Title: uhrf1 (E3 ubiquitin-protein ligase UHRF1) in Xenopus laevis [B6CHA3]

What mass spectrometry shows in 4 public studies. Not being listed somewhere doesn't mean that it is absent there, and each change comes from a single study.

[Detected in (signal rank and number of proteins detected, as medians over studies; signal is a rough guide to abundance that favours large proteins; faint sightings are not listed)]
* oocytes [no. 3200 of 5100 (1 study)]

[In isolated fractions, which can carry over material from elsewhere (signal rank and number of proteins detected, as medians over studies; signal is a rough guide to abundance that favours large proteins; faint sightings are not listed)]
* egg extract, chromatin [no. 42 of 1100 (2 studies, 41 to 43)]

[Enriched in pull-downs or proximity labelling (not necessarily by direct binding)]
* DNA-bead pull-downs from Xenopus laevis egg extract | DNA beads vs control | 9.4-fold (n=4)